Protein abundance in vemurafenib-resistant human A375R melanoma cells under DMSO vehicle [1-156 of 5646]

A375R was derived from the BRAF V600E melanoma line A375 by selection in the BRAF inhibitor PLX4032 (vemurafenib) until the cells acquired resistance. The cells were given DMSO vehicle for 36 hours as the untreated reference for an eIF4A-inhibitor experiment, and whole-cell lysates were measured by data-independent acquisition mass spectrometry.

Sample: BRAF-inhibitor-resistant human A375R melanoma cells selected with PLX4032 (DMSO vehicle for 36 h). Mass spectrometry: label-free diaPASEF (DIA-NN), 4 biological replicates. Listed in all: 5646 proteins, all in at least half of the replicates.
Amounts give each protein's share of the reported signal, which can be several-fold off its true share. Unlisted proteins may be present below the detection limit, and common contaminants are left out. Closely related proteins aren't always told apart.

{"rank": 1, "gene": "H2AC4/H2AC25", "name": "Histone H2A type 1-B/E", "amount (%)": 0.83}
{"rank": 2, "gene": "H4C1", "name": "Histone H4", "amount (%)": 0.82}
{"rank": 3, "gene": "YWHAE", "name": "14-3-3 protein epsilon", "amount (%)": 0.79}
{"rank": 4, "gene": "H1-2", "name": "Histone H1.2", "amount (%)": 0.75}
{"rank": 5, "gene": "TUBA1C", "name": "Tubulin alpha-1C chain", "amount (%)": 0.71}
{"rank": 6, "gene": "VIM", "name": "Vimentin", "amount (%)": 0.7}
{"rank": 7, "gene": "RPS27A", "name": "Ubiquitin-ribosomal protein eS31 fusion protein", "amount (%)": 0.65}
{"rank": 8, "gene": "PFN1", "name": "Profilin-1", "amount (%)": 0.6}
{"rank": 9, "gene": "H2BC14", "name": "Histone H2B type 1-M", "amount (%)": 0.57}
{"rank": 10, "gene": "HSP90AA1", "name": "Heat shock protein HSP 90-alpha", "amount (%)": 0.57}
{"rank": 11, "gene": "TRAP1", "name": "Heat shock protein 75 kDa, mitochondrial", "amount (%)": 0.56}
{"rank": 12, "gene": "H3-7", "name": "Histone H3-7", "amount (%)": 0.55}
{"rank": 13, "gene": "H2AC21", "name": "Histone H2A type 2-B", "amount (%)": 0.54}
{"rank": 14, "gene": "ENO1", "name": "Alpha-enolase", "amount (%)": 0.49}
{"rank": 15, "gene": "PPIA", "name": "Peptidyl-prolyl cis-trans isomerase A", "amount (%)": 0.46}
{"rank": 16, "gene": "TUBB", "name": "Tubulin beta chain", "amount (%)": 0.46}
{"rank": 17, "gene": "GAPDH", "name": "Glyceraldehyde-3-phosphate dehydrogenase", "amount (%)": 0.46}
{"rank": 18, "gene": "HNRNPA1", "name": "Heterogeneous nuclear ribonucleoprotein A1", "amount (%)": 0.45}
{"rank": 19, "gene": "HNRNPA2B1", "name": "Heterogeneous nuclear ribonucleoproteins A2/B1", "amount (%)": 0.45}
{"rank": 20, "gene": "LDHB", "name": "L-lactate dehydrogenase B chain", "amount (%)": 0.44}
{"rank": 21, "gene": "ACTB/ACTG1", "name": "Actin, cytoplasmic 1", "amount (%)": 0.43}
{"rank": 22, "gene": "HSPA8", "name": "Heat shock cognate 71 kDa protein", "amount (%)": 0.43}
{"rank": 23, "gene": "NPM1", "name": "Nucleophosmin", "amount (%)": 0.41}
{"rank": 24, "gene": "ANXA1", "name": "Annexin A1", "amount (%)": 0.4}
{"rank": 25, "gene": "PKM", "name": "Pyruvate kinase", "amount (%)": 0.39}
{"rank": 26, "gene": "CFL1", "name": "Cofilin-1", "amount (%)": 0.37}
{"rank": 27, "gene": "LDHA", "name": "L-lactate dehydrogenase A chain", "amount (%)": 0.37}
{"rank": 28, "gene": "EEF1A1", "name": "Elongation factor 1-alpha 1", "amount (%)": 0.36}
{"rank": 29, "gene": "HSP90B1", "name": "Endoplasmin", "amount (%)": 0.35}
{"rank": 30, "gene": "TUBB3", "name": "Tubulin beta-3 chain", "amount (%)": 0.33}
{"rank": 31, "gene": "HSP90AB1", "name": "Heat shock protein HSP 90-beta", "amount (%)": 0.33}
{"rank": 32, "gene": "PRDX6", "name": "Peroxiredoxin-6", "amount (%)": 0.32}
{"rank": 33, "gene": "RPS3", "name": "Small ribosomal subunit protein uS3", "amount (%)": 0.31}
{"rank": 34, "gene": "C1QBP", "name": "Complement component 1 Q subcomponent-binding protein, mitochondrial", "amount (%)": 0.31}
{"rank": 35, "gene": "ALDOA", "name": "Fructose-bisphosphate aldolase A", "amount (%)": 0.29}
{"rank": 36, "gene": "TXN", "name": "Thioredoxin", "amount (%)": 0.29}
{"rank": 37, "gene": "TUBB4A", "name": "Tubulin beta-4A chain", "amount (%)": 0.29}
{"rank": 38, "gene": "RPS16", "name": "Small ribosomal subunit protein uS9", "amount (%)": 0.29}
{"rank": 39, "gene": "HSPA5", "name": "Endoplasmic reticulum chaperone BiP", "amount (%)": 0.28}
{"rank": 40, "gene": "LMNA", "name": "Prelamin-A/C", "amount (%)": 0.28}
{"rank": 41, "gene": "HNRNPK", "name": "Heterogeneous nuclear ribonucleoprotein K", "amount (%)": 0.27}
{"rank": 42, "gene": "EIF4A1", "name": "Eukaryotic initiation factor 4A-I", "amount (%)": 0.26}
{"rank": 43, "gene": "TPI1", "name": "Triosephosphate isomerase", "amount (%)": 0.26}
{"rank": 44, "gene": "MDH2", "name": "Malate dehydrogenase, mitochondrial", "amount (%)": 0.26}
{"rank": 45, "gene": "RPL31", "name": "Large ribosomal subunit protein eL31", "amount (%)": 0.25}
{"rank": 46, "gene": "H1-5", "name": "Histone H1.5", "amount (%)": 0.25}
{"rank": 47, "gene": "RPS18", "name": "Small ribosomal subunit protein uS13", "amount (%)": 0.25}
{"rank": 48, "gene": "ANXA2", "name": "Annexin A2", "amount (%)": 0.25}
{"rank": 49, "gene": "HSPD1", "name": "60 kDa heat shock protein, mitochondrial", "amount (%)": 0.25}
{"rank": 50, "gene": "HNRNPU", "name": "Heterogeneous nuclear ribonucleoprotein U", "amount (%)": 0.24}
{"rank": 51, "gene": "EEF2", "name": "Elongation factor 2", "amount (%)": 0.24}
{"rank": 52, "gene": "RPLP2", "name": "Large ribosomal subunit protein P2", "amount (%)": 0.24}
{"rank": 53, "gene": "ACTN4", "name": "Alpha-actinin-4", "amount (%)": 0.24}
{"rank": 54, "gene": "RPS7", "name": "Small ribosomal subunit protein eS7", "amount (%)": 0.24}
{"rank": 55, "gene": "TPM3", "name": "Tropomyosin alpha-3 chain", "amount (%)": 0.23}
{"rank": 56, "gene": "YWHAZ", "name": "14-3-3 protein zeta/delta", "amount (%)": 0.23}
{"rank": 57, "gene": "SFPQ", "name": "Splicing factor, proline- and glutamine-rich", "amount (%)": 0.22}
{"rank": 58, "gene": "RPSA", "name": "Small ribosomal subunit protein uS2", "amount (%)": 0.22}
{"rank": 59, "gene": "RPL23A", "name": "Large ribosomal subunit protein uL23", "amount (%)": 0.21}
{"rank": 60, "gene": "TUBB6", "name": "Tubulin beta-6 chain", "amount (%)": 0.21}
{"rank": 61, "gene": "RPL4", "name": "Large ribosomal subunit protein uL4", "amount (%)": 0.21}
{"rank": 62, "gene": "PGAM1", "name": "Phosphoglycerate mutase 1", "amount (%)": 0.2}
{"rank": 63, "gene": "RPL7A", "name": "Large ribosomal subunit protein eL8", "amount (%)": 0.2}
{"rank": 64, "gene": "RPL22", "name": "Large ribosomal subunit protein eL22", "amount (%)": 0.2}
{"rank": 65, "gene": "RPL14", "name": "Large ribosomal subunit protein eL14", "amount (%)": 0.2}
{"rank": 66, "gene": "TAGLN2", "name": "Transgelin-2", "amount (%)": 0.2}
{"rank": 67, "gene": "TKT", "name": "Transketolase", "amount (%)": 0.2}
{"rank": 68, "gene": "PGK1", "name": "Phosphoglycerate kinase 1", "amount (%)": 0.2}
{"rank": 69, "gene": "RPL27A", "name": "Large ribosomal subunit protein uL15", "amount (%)": 0.2}
{"rank": 70, "gene": "HSPE1", "name": "10 kDa heat shock protein, mitochondrial", "amount (%)": 0.19}
{"rank": 71, "gene": "RPS13", "name": "Small ribosomal subunit protein uS15", "amount (%)": 0.19}
{"rank": 72, "gene": "RPS28", "name": "Small ribosomal subunit protein eS28", "amount (%)": 0.19}
{"rank": 73, "gene": "HMGB1", "name": "High mobility group protein B1", "amount (%)": 0.19}
{"rank": 74, "gene": "PTMA", "name": "Prothymosin alpha", "amount (%)": 0.19}
{"rank": 75, "gene": "ATP5F1A", "name": "ATP synthase F(1) complex subunit alpha, mitochondrial", "amount (%)": 0.19}
{"rank": 76, "gene": "LGALS1", "name": "Galectin-1", "amount (%)": 0.18}
{"rank": 77, "gene": "ANP32B", "name": "Acidic leucine-rich nuclear phosphoprotein 32 family member B", "amount (%)": 0.18}
{"rank": 78, "gene": "NME1", "name": "Nucleoside diphosphate kinase A", "amount (%)": 0.18}
{"rank": 79, "gene": "EEF1G", "name": "Elongation factor 1-gamma", "amount (%)": 0.18}
{"rank": 80, "gene": "RPS8", "name": "Small ribosomal subunit protein eS8", "amount (%)": 0.18}
{"rank": 81, "gene": "MAGEA4", "name": "Melanoma-associated antigen 4", "amount (%)": 0.18}
{"rank": 82, "gene": "YBX1", "name": "Y-box-binding protein 1", "amount (%)": 0.18}
{"rank": 83, "gene": "MSN", "name": "Moesin", "amount (%)": 0.18}
{"rank": 84, "gene": "PRDX1", "name": "Peroxiredoxin-1", "amount (%)": 0.18}
{"rank": 85, "gene": "ATP5F1B", "name": "ATP synthase F(1) complex subunit beta, mitochondrial", "amount (%)": 0.17}
{"rank": 86, "gene": "RPL18", "name": "Large ribosomal subunit protein eL18", "amount (%)": 0.17}
{"rank": 87, "gene": "RPL11", "name": "Large ribosomal subunit protein uL5", "amount (%)": 0.17}
{"rank": 88, "gene": "RPS19", "name": "Small ribosomal subunit protein eS19", "amount (%)": 0.17}
{"rank": 89, "gene": "MIF", "name": "Macrophage migration inhibitory factor", "amount (%)": 0.17}
{"rank": 90, "gene": "RAB33B", "name": "Ras-related protein Rab-33B", "amount (%)": 0.17}
{"rank": 91, "gene": "RPS14", "name": "Small ribosomal subunit protein uS11", "amount (%)": 0.17}
{"rank": 92, "gene": "HNRNPC", "name": "Heterogeneous nuclear ribonucleoproteins C1/C2", "amount (%)": 0.17}
{"rank": 93, "gene": "SET", "name": "Protein SET", "amount (%)": 0.17}
{"rank": 94, "gene": "HNRNPD", "name": "Heterogeneous nuclear ribonucleoprotein D0", "amount (%)": 0.17}
{"rank": 95, "gene": "HNRNPH1", "name": "Heterogeneous nuclear ribonucleoprotein H", "amount (%)": 0.17}
{"rank": 96, "gene": "RPS20", "name": "Small ribosomal subunit protein uS10", "amount (%)": 0.17}
{"rank": 97, "gene": "RAN", "name": "GTP-binding nuclear protein Ran", "amount (%)": 0.16}
{"rank": 98, "gene": "RPS4X", "name": "Small ribosomal subunit protein eS4, X isoform", "amount (%)": 0.16}
{"rank": 99, "gene": "HSPA9", "name": "Stress-70 protein, mitochondrial", "amount (%)": 0.16}
{"rank": 100, "gene": "RPL29", "name": "Large ribosomal subunit protein eL29", "amount (%)": 0.16}
{"rank": 101, "gene": "SH3BGRL3", "name": "SH3 domain-binding glutamic acid-rich-like protein 3", "amount (%)": 0.16}
{"rank": 102, "gene": "MSH2", "name": "DNA mismatch repair protein Msh2", "amount (%)": 0.16}
{"rank": 103, "gene": "SLC3A2", "name": "Amino acid transporter heavy chain SLC3A2", "amount (%)": 0.16}
{"rank": 104, "gene": "DDX39B", "name": "Spliceosome RNA helicase DDX39B", "amount (%)": 0.15}
{"rank": 105, "gene": "RPS10-NUDT3", "name": "Small ribosomal subunit protein eS10", "amount (%)": 0.15}
{"rank": 106, "gene": "HNRNPM", "name": "Heterogeneous nuclear ribonucleoprotein M", "amount (%)": 0.15}
{"rank": 107, "gene": "RPL30", "name": "Large ribosomal subunit protein eL30", "amount (%)": 0.15}
{"rank": 108, "gene": "GSTP1", "name": "Glutathione S-transferase P", "amount (%)": 0.15}
{"rank": 109, "gene": "NAP1L1", "name": "Nucleosome assembly protein 1 like 1", "amount (%)": 0.15}
{"rank": 110, "gene": "RPL13", "name": "Large ribosomal subunit protein eL13", "amount (%)": 0.15}
{"rank": 111, "gene": "PARK7", "name": "Parkinson disease protein 7", "amount (%)": 0.15}
{"rank": 112, "gene": "STIP1", "name": "Stress-induced-phosphoprotein 1", "amount (%)": 0.15}
{"rank": 113, "gene": "CCT8", "name": "T-complex protein 1 subunit theta", "amount (%)": 0.15}
{"rank": 114, "gene": "RPLP0", "name": "Large ribosomal subunit protein uL10", "amount (%)": 0.15}
{"rank": 115, "gene": "ARHGDIA", "name": "Rho GDP-dissociation inhibitor 1", "amount (%)": 0.15}
{"rank": 116, "gene": "HNRNPAB", "name": "Heterogeneous nuclear ribonucleoprotein A/B", "amount (%)": 0.15}
{"rank": 117, "gene": "RPS6", "name": "Small ribosomal subunit protein eS6", "amount (%)": 0.15}
{"rank": 118, "gene": "ALDOC", "name": "Fructose-bisphosphate aldolase C", "amount (%)": 0.15}
{"rank": 119, "gene": "NCL", "name": "Nucleolin", "amount (%)": 0.14}
{"rank": 120, "gene": "YWHAQ", "name": "14-3-3 protein theta", "amount (%)": 0.14}
{"rank": 121, "gene": "RPL12", "name": "Large ribosomal subunit protein uL11", "amount (%)": 0.14}
{"rank": 122, "gene": "MAP4", "name": "Microtubule-associated protein", "amount (%)": 0.14}
{"rank": 123, "gene": "SLC25A6", "name": "ADP/ATP translocase 3", "amount (%)": 0.14}
{"rank": 124, "gene": "RACK1", "name": "Small ribosomal subunit protein RACK1", "amount (%)": 0.14}
{"rank": 125, "gene": "HMGA1", "name": "High mobility group protein HMG-I/HMG-Y", "amount (%)": 0.14}
{"rank": 126, "gene": "EXTL2", "name": "Exostosin-like 2", "amount (%)": 0.14}
{"rank": 127, "gene": "ARF4", "name": "ADP-ribosylation factor 4", "amount (%)": 0.14}
{"rank": 128, "gene": "CLTC", "name": "Clathrin heavy chain 1", "amount (%)": 0.14}
{"rank": 129, "gene": "S100A10", "name": "Protein S100-A10", "amount (%)": 0.14}
{"rank": 130, "gene": "RPL9", "name": "Large ribosomal subunit protein uL6", "amount (%)": 0.13}
{"rank": 131, "gene": "HNRNPDL", "name": "Heterogeneous nuclear ribonucleoprotein D-like", "amount (%)": 0.13}
{"rank": 132, "gene": "RAB13", "name": "Ras-related protein Rab-13", "amount (%)": 0.13}
{"rank": 133, "gene": "RPL35", "name": "Large ribosomal subunit protein uL29", "amount (%)": 0.13}
{"rank": 134, "gene": "RPS2", "name": "Small ribosomal subunit protein uS5", "amount (%)": 0.13}
{"rank": 135, "gene": "VDAC3", "name": "Non-selective voltage-gated ion channel VDAC3", "amount (%)": 0.13}
{"rank": 136, "gene": "VCP", "name": "Transitional endoplasmic reticulum ATPase", "amount (%)": 0.13}
{"rank": 137, "gene": "AHNAK", "name": "Neuroblast differentiation-associated protein AHNAK", "amount (%)": 0.13}
{"rank": 138, "gene": "RPL3", "name": "Large ribosomal subunit protein uL3", "amount (%)": 0.13}
{"rank": 139, "gene": "RPL23", "name": "Large ribosomal subunit protein uL14", "amount (%)": 0.13}
{"rank": 140, "gene": "YBX3", "name": "Y-box-binding protein 3", "amount (%)": 0.13}
{"rank": 141, "gene": "PRKCSH", "name": "Glucosidase 2 subunit beta", "amount (%)": 0.13}
{"rank": 142, "gene": "RPL10", "name": "Ribosomal protein L10", "amount (%)": 0.13}
{"rank": 143, "gene": "ANXA5", "name": "Annexin A5", "amount (%)": 0.13}
{"rank": 144, "gene": "SLC25A5", "name": "ADP/ATP translocase 2", "amount (%)": 0.13}
{"rank": 145, "gene": "CANX", "name": "Calnexin", "amount (%)": 0.13}
{"rank": 146, "gene": "RPL36", "name": "Large ribosomal subunit protein eL36", "amount (%)": 0.13}
{"rank": 147, "gene": "YWHAB", "name": "14-3-3 protein beta/alpha", "amount (%)": 0.13}
{"rank": 148, "gene": "RPS25", "name": "Small ribosomal subunit protein eS25", "amount (%)": 0.13}
{"rank": 149, "gene": "PCBP1", "name": "Poly(rC)-binding protein 1", "amount (%)": 0.13}
{"rank": 150, "gene": "TRIM28", "name": "Transcription intermediary factor 1-beta", "amount (%)": 0.12}
{"rank": 151, "gene": "TUFM", "name": "Elongation factor Tu, mitochondrial", "amount (%)": 0.12}
{"rank": 152, "gene": "PHB2", "name": "Prohibitin-2", "amount (%)": 0.12}
{"rank": 153, "gene": "RPS9", "name": "Small ribosomal subunit protein uS4", "amount (%)": 0.12}
{"rank": 154, "gene": "CALR", "name": "Calreticulin", "amount (%)": 0.12}
{"rank": 155, "gene": "EIF6", "name": "Eukaryotic translation initiation factor 6", "amount (%)": 0.12}
{"rank": 156, "gene": "CLIC1", "name": "Chloride intracellular channel protein 1", "amount (%)": 0.12}

The most abundant proteins are histones, 14-3-3 epsilon, tubulins, vimentin, chaperones and glycolytic enzymes, a typical profile for a proliferating cell line.